**OTULIN OTU deubiquitinase with linear linkage specificity, Sus scrofa**

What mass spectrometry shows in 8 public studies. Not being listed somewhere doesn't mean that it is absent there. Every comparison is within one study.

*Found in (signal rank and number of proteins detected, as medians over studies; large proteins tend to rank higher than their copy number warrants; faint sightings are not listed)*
oocytes: no. 610 of 1700 (1 study)
pancreas: no. 2600 of 6500 (2 studies, 1900 to 3300)
endometrium: no. 2600 of 5100 (1 study)
jejunum: no. 2400 of 3500 (1 study)
pancreatic ductal organoids: no. 3800 of 8300 (1 study)
liver: no. 3400 of 5600 (1 study)
anterior pituitary cells: no. 3800 of 6400 (1 study)